Zinc finger protein 266 (Zfp266), Mus musculus

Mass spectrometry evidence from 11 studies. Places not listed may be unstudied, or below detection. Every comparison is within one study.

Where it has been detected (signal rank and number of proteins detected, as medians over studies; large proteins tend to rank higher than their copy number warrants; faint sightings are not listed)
- retinal progenitor cells	#2300 of 4700 (1 study)
- neural progenitor cells	#3600 of 6300 (1 study)
- somites	#4100 of 7800 (1 study)
- embryonic cerebral cortex	#3700 of 5300 (1 study)
- posterior presomitic mesoderm	#4900 of 7400 (1 study)
- anterior presomitic mesoderm	#5100 of 7500 (1 study)
- primary neurons	#5700 of 9200 (1 study)

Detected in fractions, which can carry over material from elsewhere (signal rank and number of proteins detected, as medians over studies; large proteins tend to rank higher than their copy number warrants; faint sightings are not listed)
- C2C12 cells, nucleus	#1100 of 5800 (1 study)

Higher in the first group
- CD8+ T cells from wild-type mice; CD3/CD28 stimulation for 48 h vs not stimulated, Foxk1 knockout: 2.3× (n=4)
- mouse embryonic fibroblasts and early iPSC colonies during reprogramming with Yamanaka factors; CYLD-deficient vs wild-type, day 3 of reprogramming: 1.6× (n=3)
- mouse embryonic fibroblasts and early iPSC colonies during reprogramming with Yamanaka factors; CYLD-deficient vs wild-type, day 4 of reprogramming: 2.5× (n=3)
- mouse embryonic stem cell-derived gastruloids; 72 h vs 0 h: quantified only in 72 h (n=3)
- mouse embryonic stem cell-derived gastruloids; 96 h vs 0 h: quantified only in 96 h (n=3)
- mouse embryonic stem cell-derived gastruloids; 120 h vs 0 h: quantified only in 120 h (n=3)
- allograft tumors of mouse melanoma cells grown in C57BL/6 mice; Ndufs4 knockout vs non-targeting control: 1.4× (n=4)

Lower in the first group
- immortalized adult-derived mouse microglial (IMG) cells; LPS (24 h) vs untreated, in wild type cells: 1.5× (n=3)